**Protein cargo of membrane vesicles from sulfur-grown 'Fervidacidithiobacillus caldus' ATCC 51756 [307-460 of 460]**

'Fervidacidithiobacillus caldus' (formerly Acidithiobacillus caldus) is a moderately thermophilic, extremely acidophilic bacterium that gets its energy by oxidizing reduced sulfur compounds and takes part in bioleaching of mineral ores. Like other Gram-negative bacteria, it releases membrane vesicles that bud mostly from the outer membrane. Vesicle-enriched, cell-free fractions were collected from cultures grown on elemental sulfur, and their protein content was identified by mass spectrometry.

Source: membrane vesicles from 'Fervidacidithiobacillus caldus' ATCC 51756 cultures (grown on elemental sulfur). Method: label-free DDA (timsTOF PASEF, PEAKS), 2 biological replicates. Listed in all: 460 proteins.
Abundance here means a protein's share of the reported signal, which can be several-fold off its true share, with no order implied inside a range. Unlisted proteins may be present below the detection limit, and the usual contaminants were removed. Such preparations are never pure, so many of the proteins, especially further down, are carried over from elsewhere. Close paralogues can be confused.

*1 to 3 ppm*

| gene name | accession | protein name |
| --- | --- | --- |
| Acaty_c0363 | A0A059ZRZ0 | Phosphoribulokinase |
| Acaty_c0484 | A0A059ZWU3 | Propeptide PepSY amd peptidase M4 |
| Acaty_c0951 | A0A059ZY60 | D-alanyl-D-alanine carboxypeptidase |
| Acaty_c1276 | A0A059ZQH2 | FAD/FMN-containing dehydrogenase |
| Acaty_c1773 | A0A059ZVZ9 | Cardiolipin synthetase |
| Acaty_c1780 | A0A059ZS00 | Uncharacterized protein |
| Acaty_c2029 | A0A059ZWB8 | Outer membrane component of multidrug resistance system |
| Acaty_c2064 | A0A059ZWE7 | Cytochrome O ubiquinol oxidase subunit II |
| rplI | A0A059ZW08 | 50S ribosomal protein L9 |

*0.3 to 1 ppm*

| gene name | protein id | protein |
| --- | --- | --- |
| Acaty_1p0003 | A0A059ZVN9 | Uncharacterized protein |
| Acaty_c0065 | A0A059ZVM1 | Fructose-1 6-bisphosphatase |
| Acaty_c0078 | A0A059ZQJ0 | OsmC/Ohr family protein |
| Acaty_c0218 | A0A059ZM21 | Helicase SNF2/RAD54 family |
| Acaty_c0264 | A0A059ZR36 | Replicative DNA helicase |
| Acaty_c0385 | A0A059ZRL2 | Glutaredoxin |
| Acaty_c0503 | A0A059ZRV8 | DrsE domain-containing protein |
| Acaty_c0533 | A0A059ZSC2 | Uncharacterized protein |
| Acaty_c0647 | A0A059ZX83 | 50S ribosomal protein L17 |
| Acaty_c0695 | A0A059ZNJ0 | Cell division protein FtsI (Peptidoglycan synthetase) |
| Acaty_c0708 | A0A059ZXE4 | Phosphoesterase |
| Acaty_c0738 | A0A059ZXA8 | Putative RND efflux membrane fusion protein |
| Acaty_c0741 | A0A059ZNQ2 | Universal stress protein |
| Acaty_c0752 | A0A059ZSJ5 | Uncharacterized protein |
| Acaty_c0759 | A0A059ZXJ4 | Uncharacterized protein |
| Acaty_c0767 | A0A059ZSL8 | Protein export cytoplasm chaperone protein (SecB maintains protein to be exported in unfolded state) |
| Acaty_c0779 | A0A059ZXF1 | Efflux transporter RND family MFP subunit |
| Acaty_c0811 | A0A059ZT87 | Iron-sulfur cluster assembly scaffold protein IscU |
| Acaty_c0821 | A0A059ZT99 | Phosphate-specific transport system accessory protein PhoU |
| Acaty_c0900 | A0A059ZXT0 | DrsE domain-containing protein |
| Acaty_c0917 | A0A059ZTL0 | Bacterioferritin |
| Acaty_c0944 | A0A059ZT97 | Cyclic nucleotide-binding domain (CNMP-BD) protein |
| Acaty_c1071 | A0A059ZY66 | CBS domain protein sometimes clustered with YjeE |
| Acaty_c1092 | A0A059ZYH3 | Putative carboxymuconolactone decarboxylase family protein |
| Acaty_c1194 | A0A059ZYS2 | DUF2173 family protein |
| Acaty_c1206 | A0A059ZQ87 | Outer membrane efflux protein |
| Acaty_c1216 | A0A059ZQ99 | Methyl-accepting chemotaxis protein |
| Acaty_c1223 | A0A059ZYL8 | SPOR domain-containing protein |
| Acaty_c1234 | A0A059ZYV9 | Flagellar hook protein FlgE |
| Acaty_c1236 | A0A059ZQC5 | Flagellar basal-body rod protein FlgG |
| Acaty_c1379 | A0A059ZZ43 | Uncharacterized protein |
| Acaty_c1380 | A0A059ZZD8 | Rhodopsin |
| Acaty_c1440 | A0A059ZZ82 | CDP-abequose synthase |
| Acaty_c1489 | A0A059ZUT2 | Alkyl hydroperoxide reductase and/or thiol-specific antioxidant family (AhpC/TSA) protein |
| Acaty_c1494 | A0A059ZUT6 | Thioredoxin |
| Acaty_c1496 | A0A059ZZN0 | Rhodanese-related sulfurtransferase |
| Acaty_c1505 | A0A059ZUU3 | Sterol-binding domain protein |
| Acaty_c1523 | A0A059ZVA2 | Type IV pilus biogenesis protein PilN |
| Acaty_c1531 | A0A059ZZF3 | Glutamate synthase (NADPH) large chain |
| Acaty_c1968 | A0A059ZW77 | TPR_REGION domain-containing protein |
| Acaty_c1992 | A0A059ZSP0 | CBS domain protein |
| Acaty_c2043 | A0A059ZST8 | Adenylosuccinate lyase |
| Acaty_c2084 | A0A059ZWG8 | AttH component of AttEFGH ABC transport system |
| Acaty_c2177 | A0A060A1A0 | Uncharacterized protein |
| Acaty_c2190 | A0A059ZT74 | CoB--CoM heterodisulfide reductase subunit B |
| Acaty_c2195 | A0A059ZT78 | CoB--CoM heterodisulfide reductase subunit C |
| Acaty_c2198 | A0A060A1N9 | Rhodanese-like domain protein |
| Acaty_c2203 | A0A060A1P4 | Uncharacterized protein |
| Acaty_c2219 | A0A059ZX79 | Serine-type D-Ala-D-Ala carboxypeptidase |
| Acaty_c2230 | A0A059ZTB8 | Robl_LC7 domain-containing protein |
| Acaty_c2237 | A0A060A1H3 | Uncharacterized protein |
| Acaty_c2266 | A0A059ZTF6 | Glycine cleavage system transcriptional antiactivator GcvR |
| Acaty_c2284 | A0A060A1X5 | Enoyl-[acyl-carrier-protein] reductase |
| Acaty_c2335 | A0A060A222 | DrsE domain-containing protein |
| Acaty_c2352 | A0A059ZTN5 | LSU ribosomal protein L28p |
| Acaty_c2704 | A0A060A357 | Glutathione S-transferase family protein |
| Acaty_m0133 | A0A060A3D6 | Uncharacterized protein |
| acpP | A0A059ZTD7 | Acyl carrier protein |
| fbp | A0A059ZUR9 | Fructose-1 6-bisphosphatase class 1 |
| ftsH | A0A060A278 | ATP-dependent zinc metalloprotease FtsH |
| fusA | A0A059ZS55 | Elongation factor G |
| glmS | A0A059ZVJ8 | Glutamine--fructose-6-phosphate aminotransferase [isomerizing] |
| greA | A0A059ZSC5 | Transcription elongation factor GreA |
| hfq | A0A059ZZG4 | RNA-binding protein Hfq |
| ilvC | A0A059ZUV1 | Ketol-acid reductoisomerase (NADP(+)) |
| ispG | A0A059ZYC7 | 4-hydroxy-3-methylbut-2-en-1-yl diphosphate synthase (flavodoxin) |
| lon | A0A059ZU86 | Lon protease |
| ndk | A0A059ZYL1 | Nucleoside diphosphate kinase |
| nusB | A0A059ZN91 | Transcription antitermination protein NusB |
| pheS | A0A060A2D9 | Phenylalanine--tRNA ligase alpha subunit |
| pnp | A0A060A1Z4 | Polyribonucleotide nucleotidyltransferase |
| rplK | A0A059ZX43 | 50S ribosomal protein L11 |
| rplM | A0A059ZS73 | 50S ribosomal protein L13 |
| rplN | A0A059ZSK3 | 50S ribosomal protein L14 |
| rplP | A0A059ZS65 | 50S ribosomal protein L16 |
| rplS | A0A059ZS25 | 50S ribosomal protein L19 |
| rpoC | A0A059ZX48 | DNA-directed RNA polymerase subunit beta' |
| rpoZ | A0A060A0P3 | DNA-directed RNA polymerase subunit omega |
| rpsC | A0A059ZNB6 | 30S ribosomal protein S3 |
| rpsD | A0A059ZS85 | 30S ribosomal protein S4 |
| rpsH | A0A059ZX68 | 30S ribosomal protein S8 |
| rpsJ | A0A059ZX53 | 30S ribosomal protein S10 |
| rpsK | A0A059ZSM4 | 30S ribosomal protein S11 |
| rpsL | A0A059ZSI7 | 30S ribosomal protein S12 |
| rpsT | A0A059ZXF7 | 30S ribosomal protein S20 |
| tatA | A0A059ZRK4 | Sec-independent protein translocase protein TatA |

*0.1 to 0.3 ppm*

| gene | accession | protein name |
| --- | --- | --- |
| Acaty_c0162 | A0A059ZLV7 | ATP-dependent exonuclease SbcCD, C subunit-like protein |
| Acaty_c0453 | A0A059ZWS1 | DUF2130 domain-containing protein |
| Acaty_c0515 | A0A059ZWP5 | PilZ domain-containing protein |
| Acaty_c0672 | A0A059ZXA9 | Uncharacterized protein |
| Acaty_c0728 | A0A059ZX97 | Uncharacterized protein |
| Acaty_c0776 | A0A059ZT42 | Tetratricopeptide repeat protein |
| Acaty_c0852 | A0A059ZP61 | Short chain dehydrogenase |
| Acaty_c0865 | A0A059ZXY2 | Uncharacterized protein |
| Acaty_c0889 | A0A059ZT53 | UPF0234 protein Acaty_c0889 |
| Acaty_c0918 | A0A059ZPG3 | 4a-hydroxytetrahydrobiopterin dehydratase |
| Acaty_c0926 | A0A059ZY39 | Rubisco activation protein CbbQ |
| Acaty_c1010 | A0A059ZYA0 | UPF0753 protein Acaty_c1010 |
| Acaty_c1161 | A0A059ZYF4 | Integration host factor beta subunit |
| Acaty_c1176 | A0A059ZQ46 | YkuD domain-containing protein |
| Acaty_c1212 | A0A059ZTX2 | Protease 4 |
| Acaty_c1310 | A0A059ZUQ1 | Manganese transport protein MntH |
| Acaty_c1410 | A0A059ZZ64 | Rubisco activation protein CbbQ |
| Acaty_c1580 | A0A059ZRD9 | Uptake hydrogenase small subunit |
| Acaty_c1581 | A0A059ZUZ6 | Uptake hydrogenase large subunit |
| Acaty_c1758 | A0A059ZVY6 | Nitrate reductase (quinone) |
| Acaty_c1915 | A0A059ZSH6 | Flagellar hook-associated protein 1 |
| Acaty_c1977 | A0A059ZSM6 | Aminopeptidase N |
| Acaty_c2188 | A0A060A1M9 | DrsE domain-containing protein |
| Acaty_c2244 | A0A059ZXA5 | Peroxiredoxin |
| Acaty_c2360 | A0A060A254 | Dehydrogenase |
| Acaty_c2450 | A0A059ZU21 | Twitching motility protein PilT |
| Acaty_c2549 | A0A059ZY68 | Outer membrane protein A |
| Acaty_c2573 | A0A060A2T8 | Uncharacterized protein |
| Acaty_c2695 | A0A059ZYJ9 | Uncharacterized protein |
| atpD | A0A059ZLI1 | ATP synthase subunit beta |
| atpG | A0A059ZQV5 | ATP synthase gamma chain |
| def | A0A059ZXC6 | Peptide deformylase |
| hslU | A0A059ZWW1 | ATP-dependent protease ATPase subunit HslU |
| ilvE | A0A059ZW69 | Branched-chain-amino-acid aminotransferase |
| mraZ | A0A060A298 | Transcriptional regulator MraZ |
| nusG | A0A059ZWX3 | Transcription termination/antitermination protein NusG |
| ppa | A0A059ZMM2 | Inorganic pyrophosphatase |
| purE | A0A059ZXQ3 | N5-carboxyaminoimidazole ribonucleotide mutase |
| rplA | A0A059ZSI2 | 50S ribosomal protein L1 |
| rplF | A0A059ZSK9 | 50S ribosomal protein L6 |
| rpmE | A0A059ZT66 | 50S ribosomal protein L31 |
| rpmG | A0A059ZXK9 | 50S ribosomal protein L33 |
| rpsB | A0A059ZXK1 | 30S ribosomal protein S2 |
| sucC | A0A060A1M3 | Succinate--CoA ligase |
| tal | A0A059ZXE7 | Transaldolase |
| trpA | A0A059ZW98 | Tryptophan synthase alpha chain |
| tsf | A0A059ZXQ6 | Elongation factor Ts |
| ubiE | A0A059ZU87 | Ubiquinone/menaquinone biosynthesis C-methyltransferase UbiE |

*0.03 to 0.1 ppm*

| gene | accession | name |
| --- | --- | --- |
| Acaty_1p0030 | A0A060A3R2 | PIN domain nuclease |
| Acaty_c0986 | A0A059ZPL2 | Dihydrolipoamide dehydrogenase |
| Acaty_c1083 | A0A059ZTY5 | DNA-binding domain of ModE |
| Acaty_c1156 | A0A059ZYE9 | 2-keto-3-deoxy-D-arabino-heptulosonate-7-phosphate synthase I beta |
| Acaty_c2114 | A0A059ZWX8 | NAD-dependent epimerase/dehydratase |
| Acaty_m0129 | A0A060A3N1 | ATP-dependent DNA helicase RecG |
| fliE | A0A059ZU26 | Flagellar hook-basal body complex protein FliE |
| glyA | A0A059ZSG8 | Serine hydroxymethyltransferase |
| hscA | A0A059ZXJ1 | Chaperone protein HscA homolog |
| rph | A0A059ZSZ6 | Ribonuclease PH |
| rplC | A0A059ZSJ3 | 50S ribosomal protein L3 |